Mtmr6 (Phosphatidylinositol-3,5-bisphosphate 3-phosphatase MTMR6) in Mus musculus

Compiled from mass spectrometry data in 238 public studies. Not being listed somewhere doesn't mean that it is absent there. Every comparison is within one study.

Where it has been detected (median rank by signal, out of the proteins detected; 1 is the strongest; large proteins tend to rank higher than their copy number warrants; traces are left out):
• ovary	rank 1000 of 5900 (1 study)
• cortical GFP-negative cells	rank 990 of 4700 (1 study)
• aorta	rank 1400 of 4800 (1 study)
• cortical astrocytes	rank 1700 of 6500 (1 study)
• preosteoclasts	rank 1700 of 5600 (1 study)
• testis	rank 2000 of 6600 (6 studies, 1400 to 3400)
• liver endothelial cells	rank 1600 of 4100 (1 study)
• MIN6 cells	rank 2400 of 8300 (1 study)
• subcutaneous adipose tissue	rank 2600 of 8700 (1 study)
• blood myeloid cells	rank 2100 of 6000 (1 study)
• intestinal crypts	rank 1800 of 4100 (1 study)
• bone marrow neutrophils	rank 1700 of 3800 (2 studies, 1600 to 1900)
• bone marrow-derived macrophages	rank 2200 of 6200 (7 studies, 960 to 2600)
• spinal cord macrophages	rank 2600 of 8400 (1 study)
• induced regulatory T cells	rank 1800 of 3800 (1 study)
• visceral adipose tissue	rank 2700 of 8700 (1 study)
• forebrain	rank 2600 of 7600 (1 study)
• Hoxb8-derived macrophages	rank 2200 of 5100 (2 studies, 2100 to 2200)
• dorsal root ganglion	rank 2700 of 7900 (3 studies, 1600 to 3100)
• pancreatic islets	rank 2800 of 8400 (3 studies, 1400 to 3000)
• round spermatids	rank 2400 of 6100 (2 studies, 2300 to 2600)
• macrophages	rank 2300 of 5500 (2 studies, 2100 to 2500)
• naive CD4+ T cells	rank 2100 of 4500 (1 study)
• MH22a cells	rank 2500 of 6300 (1 study)
• cultured microglia	rank 2700 of 7000 (1 study)
• C2C12 cells	rank 2700 of 7200 (1 study)
• thalamus	rank 3000 of 8800 (1 study)
• peritoneal macrophages	rank 2700 of 6800 (1 study)
• colon epithelial cells	rank 2800 of 7300 (2 studies, 2300 to 3400)
• liver sinusoidal endothelial cells	rank 2800 of 6500 (1 study)
• γδT17 cells	rank 2800 of 6100 (1 study)
• skin fibroblasts	rank 2600 of 5400 (1 study)
• N9 microglia	rank 2800 of 6300 (1 study)
• nucleus pulposus	rank 2300 of 4300 (1 study)
• prefrontal cortex	rank 2800 of 6200 (3 studies, 2500 to 3000)
• head	rank 2700 of 5800 (1 study)
• gastric epithelial cells	rank 2400 of 4400 (1 study)
• thoracic aorta	rank 3300 of 7900 (1 study)
• lung neutrophils	rank 2300 of 4000 (2 studies)
• embryo	rank 2800 of 5700 (1 study)
• Th2 cells	rank 3100 of 7200 (2 studies, 2900 to 3400)
• hippocampal neurons	rank 3200 of 7300 (2 studies, 3100 to 3200)
• peripheral nerve	rank 2000 of 2900 (1 study)
• fibroblasts	rank 3300 of 7900 (1 study)
• heart left ventricle	rank 2700 of 5000 (3 studies, 2400 to 2900)
• glomeruli	rank 3700 of 9700 (1 study)
• kidney glomerulus	rank 3500 of 8800 (1 study)
• tenocytes	rank 3000 of 6200 (1 study)
• astrocytes	rank 3100 of 6800 (2 studies, 2300 to 3900)
• sciatic nerve	rank 3200 of 7000 (3 studies, 2900 to 3700)
• pericytes	rank 2800 of 5000 (1 study)
• hippocampus	rank 3200 of 6500 (9 studies, middle half 2600 to 3500)
• spinal cord	rank 2900 of 5400 (2 studies, 1900 to 3900)
• MutuDC cells	rank 3200 of 6400 (1 study)
• natural killer cells	rank 2700 of 4600 (2 studies, 2500 to 3000)
• lung fibroblasts	rank 3400 of 7100 (1 study)
• RAW264.7 cells	rank 3200 of 6200 (1 study)
• B16-F10 cells	rank 3500 of 7400 (1 study)
• spleen	rank 3700 of 7800 (8 studies, middle half 3500 to 4000)
• microglia	rank 3300 of 6300 (7 studies, 2100 to 5100)
• podocytes	rank 3600 of 7400 (1 study)
• bone marrow	rank 3700 of 7600 (2 studies, 2900 to 4400)
• T cells	rank 3400 of 6800 (2 studies, 3100 to 3800)
• lung	rank 3600 of 7400 (8 studies, middle half 2700 to 4100)
• cytotoxic T cells	rank 3500 of 6700 (4 studies, 3000 to 3600)
• AML cells	rank 3200 of 5600 (1 study)
• B cells	rank 3500 of 6800 (2 studies, 3300 to 3700)
• nucleus accumbens	rank 3100 of 5400 (1 study)
• soleus muscle	rank 3000 of 4900 (2 studies, 2900 to 3200)
• activated splenocytes	rank 3100 of 5000 (1 study)
• embryonic fibroblasts	rank 3600 of 6800 (13 studies, middle half 2400 to 4000)
• brain endothelial cells	rank 3500 of 6400 (2 studies, 3300 to 3600)
• bone marrow monocytes	rank 2800 of 4100 (1 study)
• cerebral cortex	rank 3600 of 6800 (3 studies, 3500 to 3800)
• heart	rank 3400 of 5900 (3 studies, 2600 to 4400)
• paw skin	rank 3700 of 6900 (2 studies)
• activated CD4+ T cells	rank 3100 of 4800 (1 study)
• bEnd.3 cells	rank 3200 of 5300 (2 studies, 3100 to 3400)
• striatum	rank 3900 of 7800 (3 studies, 2500 to 4200)
• colon	rank 4200 of 8800 (3 studies, 2900 to 4300)
• corpus callosum	rank 3000 of 4500 (1 study)
• retina	rank 3900 of 7300 (1 study)
• glomerulus	rank 3600 of 6300 (3 studies, 3500 to 3900)
• CD8+ T cells	rank 3800 of 6900 (8 studies, middle half 3600 to 4400)
• NSC-34 cells	rank 3700 of 6300 (1 study)
• calvarial osteoblasts	rank 3200 of 4800 (1 study)
• CD4+ T cells	rank 3900 of 7100 (7 studies, 3000 to 4900)
• diaphragm	rank 3600 of 6100 (1 study)
• bone marrow inflammatory monocytes	rank 3800 of 6700 (1 study)
• immortalized bone marrow-derived macrophages	rank 3300 of 4900 (2 studies, 2300 to 4200)
• epididymal white adipose tissue	rank 3600 of 5900 (2 studies, 2600 to 4700)
• embryo head	rank 4100 of 7400 (1 study)
• primary myoblasts	rank 3700 of 6000 (1 study)
• brain	rank 4000 of 7100 (14 studies, middle half 3200 to 4400)
• intestinal epithelial cells	rank 4000 of 7300 (1 study)
• mast cells	rank 3900 of 6600 (1 study)
• gonadal white adipocytes	rank 4200 of 7600 (1 study)
• iKras PDAC cells	rank 3400 of 5100 (1 study)
• stomach	rank 4200 of 7700 (3 studies, 3100 to 4400)
• immortalized macrophages	rank 3400 of 4900 (1 study)
• kidney	rank 4200 of 7400 (7 studies, 3500 to 5400)
• liver	rank 4100 of 7000 (14 studies, middle half 3600 to 4700)
• neuroblastoma tumor	rank 4400 of 8200 (2 studies, 2500 to 6400)
• splenic red pulp macrophages	rank 4000 of 6400 (1 study)
• hypothalamus	rank 4200 of 7100 (3 studies, 3400 to 4500)
• brown adipose tissue	rank 3900 of 6100 (3 studies, 2400 to 4200)
• spinal cord stem cell cultures	rank 4400 of 7700 (1 study)
• cerebellum	rank 4100 of 6600 (3 studies, 2800 to 4300)
• Hepa 1-6 cells	rank 4400 of 7800 (1 study)
• J774A.1 cells	rank 3900 of 5900 (1 study)
• blood progenitor cells	rank 4700 of 8300 (1 study)
• large intestine	rank 4500 of 7300 (1 study)
• adipose tissue	rank 4200 of 6500 (1 study)
• gonadal adipose tissue	rank 4200 of 6400 (1 study)
• spermatogonia	rank 4500 of 7300 (1 study)
• spermatocytes	rank 4500 of 7000 (1 study)
• thymus	rank 4800 of 7900 (2 studies, 4000 to 5600)
• small intestine	rank 4500 of 6900 (1 study)
• ML-1 cells	rank 4600 of 7000 (1 study)
• intestine	rank 4900 of 8000 (1 study)
• IMG microglial cells	rank 4900 of 7700 (2 studies, 4600 to 5200)
• pancreas	rank 4800 of 7400 (2 studies, 4200 to 5400)
• BV-2 cells	rank 5200 of 8100 (1 study)
• cortical neurons	rank 5700 of 8600 (1 study)
• hepatoma cells	rank 5900 of 8600 (1 study)
• primary neurons	rank 6200 of 9200 (1 study)

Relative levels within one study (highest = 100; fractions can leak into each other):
• cultured microglia 100, microglia 59, BV-2 cells 16
• dorsal root ganglion 100, sciatic nerve 76, paw skin 56, dorsal spinal cord 39

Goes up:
• leukemia with heterozygous mutant IL7R vs control pro/pre-B cells, in sorted CD45-intermediate B220-intermediate IgM-negative pro- and pre-B cell precursors from bone marrow of mice: 1.7× (n=3)
• FOXK1 overexpression vs empty vector, both activated with CD3/CD28 for 48 h, in primary CD4+ T cells from mice transduced with a Foxk1 vector vs primary CD4+ T cells from mice transduced with an empty vector: 1.5× (n=4)
• 4 weeks high-fat diet then 4 weeks chow vs 8 weeks regular chow, in epididymal visceral white adipose tissue of mice: 3.1× (n=5)
• day 4 neutrophils vs day 0 progenitors, control cells, in neutrophils differentiated from mouse Hoxb8 cells for 4 days vs mouse Hoxb8 cell-derived progenitors, before differentiation: 1.6× (n=3)
• Pam3CSK4 priming then transfected Kdo2-lipid A vs untreated, in immortalized bone-marrow-derived macrophages from mice: 2× (n=3)
• hepatocyte-specific Atg7 knockout vs control, in cytoplasmic fraction of livers from 3-month-old C57BL/6 mice: 2×
• 32 °C vs 37 °C, both in 350 mOsm/l medium, in quiescent primary lung fibroblasts from mice, grown to confluence in culture: 1.6× (n=2)
• Pkp2 conditional knockout vs control, in right ventricle of mice: 1.3× (n=5)
• zygotene vs leptotene spermatocytes, in sorted male germ cells from mouse testis: 2.2× (n=3)

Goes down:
• activated vs naive, in primary B cells from mouse lymph nodes: 4× (n=3)
• LPS and IL-4 (24 h) vs naive, in CD19+ B cells sorted from lymph nodes of adult C57BL/6 mice: 1.6× (n=3)
• anti-CD40 + IL-4 (40 h) vs naive, in B cells purified from lymph nodes of adult C57BL/6 mice: 2.1× (n=3)
• anti-IgM (40 h) vs naive, in B cells purified from lymph nodes of adult C57BL/6 mice: 1.5× (n=3)
• anti-IgM + anti-CD40 (40 h) vs naive, in B cells purified from lymph nodes of adult C57BL/6 mice: 1.8× (n=3)
• anti-IgM + anti-CD40 + IL-4 (40 h) vs naive, in B cells purified from lymph nodes of adult C57BL/6 mice: 2× (n=3)
• anti-IgM + IL-4 (40 h) vs naive, in B cells purified from lymph nodes of adult C57BL/6 mice: 2.2× (n=3)
• wild-type C. rodentium-attached cells (6 dpi) vs uninfected, in EpCAM+ colonic epithelial cells sorted from distal colon of C57BL/6 mice: 1.7× (n=3)
• CRM12 C. rodentium-attached cells (6 dpi) vs uninfected, in EpCAM+ colonic epithelial cells sorted from distal colon of C57BL/6 mice: 1.7× (n=3)
• Usp30 knockout vs wild type, both restimulated with anti-CD3 for 4.5 h plus cycloheximide, in in vitro activated cytotoxic T lymphocytes from mouse, maintained in IL-2: 1.5× (n=4)
• CYLD-deficient vs wild-type, day 4 of reprogramming, in mouse embryonic fibroblasts and early iPSC colonies during reprogramming with Yamanaka factors: 1.7× (n=3)
• 6-AN/Cys@ZIF-8 (24 h) vs untreated, in mouse Hepa1-6 hepatoma cells: 2.2× (n=4)
• LPS (6 h) vs untreated, in MARCKS knockout cells, in immortalized mouse macrophages with CRISPR MARCKS knockout: 3.2× (n=3)
• LPS (24 h) vs untreated, in MARCKS knockout cells, in immortalized mouse macrophages with CRISPR MARCKS knockout: 2.9× (n=3)
• IRE1 knockout vs wild type, in murine T cells: 1.5× (n=3)

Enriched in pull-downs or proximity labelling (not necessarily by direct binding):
• astrocyte TurboID pull-down vs tdTomato control pull-down, both PBS-injected, in streptavidin pull-downs of biotinylated proteins from cortex of adult mice with astrocyte-specific AAV expression: 3.2× (n=3)
• PSD-targeted TurboID vs no TurboID, in streptavidin pull-downs from somatosensory cortex of Tlx3-Cre mice (layer 5 IT neurons): quantified only in Tlx3 PSD (n=2)
• PSD-targeted TurboID vs no TurboID, in streptavidin pull-downs from somatosensory cortex of Sim1-Cre mice (layer 5 PT neurons): quantified only in Sim1 PSD (n=2)
• Anxa1-Cre APEX2 pull-down vs Cre-negative control, Lrrk2 G2019S vehicle, in streptavidin pull-downs of APEX2-biotinylated proteins from the striatum of adult mice with Anxa1-Cre-targeted dopamine axons: quantified only in G2019S vehicle (n=3)

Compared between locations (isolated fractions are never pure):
• dorsal spinal cord vs dorsal root ganglia, in Mus musculus: 2.5× lower (n=6)

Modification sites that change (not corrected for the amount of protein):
• S557 phosphorylation (Q8VE11): insulin stimulation vs no insulin, both untreated, in 3T3-L1 adipocytes differentiated in culture from fibroblasts: 2.8× higher (n=4)
• S557 phosphorylation (Q8VE11): insulin (100 nM, 10 min) vs no insulin, in MPQ-treated cells, in mouse 3T3-L1 adipocytes differentiated in culture: quantified only in MPQ insulin (n=4)
• S557 phosphorylation (Q8VE11): quizartinib (24 h) vs untreated, in mouse Ba/F3 cells expressing FLT3-ITD with the insertion in the juxtamembrane domain: 2.1× higher (n=4)
• S557 phosphorylation (Q8VE11): day 3 vs day 1 after plating, Erk1 R84H, in mouse NIH3T3 cell clones stably expressing human Erk1: 3.4× lower (n=3)
• S585 phosphorylation (Q8VE11): BCNU and auranofin (2 h) vs untreated, both stimulated with insulin, in 3T3-L1 adipocytes differentiated in culture from fibroblasts: 1.6× lower (n=4)
• S585 phosphorylation (Q8VE11): insulin stimulation vs no insulin, both untreated, in 3T3-L1 adipocytes differentiated in culture from fibroblasts: 3.7× higher (n=4)
• S585 phosphorylation (Q8VE11): insulin (100 nM, 10 min) vs no insulin, in control cells, in mouse 3T3-L1 adipocytes differentiated in culture: 3.4× higher (n=6)
• S585 phosphorylation (Q8VE11): insulin (100 nM, 10 min) vs no insulin, in MPQ-treated cells, in mouse 3T3-L1 adipocytes differentiated in culture: 3.2× higher (n=4)
• S585 phosphorylation (Q8VE11): chronic insulin vs untreated, both insulin-stimulated, in mouse 3T3-L1 adipocytes differentiated in culture: 2.4× lower (n=4)
• S585 phosphorylation (Q8VE11): TNF vs untreated, both insulin-stimulated, in mouse 3T3-L1 adipocytes differentiated in culture: 1.7× lower (n=4)
• S585 phosphorylation (Q8VE11): antimycin A vs untreated, both insulin-stimulated, in mouse 3T3-L1 adipocytes differentiated in culture: 1.7× lower (n=4)
• S585 phosphorylation (Q8VE11): HBSS starvation (1 h) vs fed DMEM, in ULK1-re-expressing cells, in ULK1/ULK2 double knockout mouse embryonic fibroblasts: 1.7× lower (n=5)
• S585 phosphorylation (Q8VE11): high KCl (56 mM, 5 min) vs low KCl (5.6 mM, 5 min), in cultured hippocampal neurons from mouse embryos (DIV21): 2× lower (n=4)
• S585 phosphorylation (Q8VE11): pilocarpine-induced status epilepticus vs mock treatment, both 4 h after, diazepam given to both, in hippocampus of adult male C57BL/6N mice: 1.6× higher (n=4)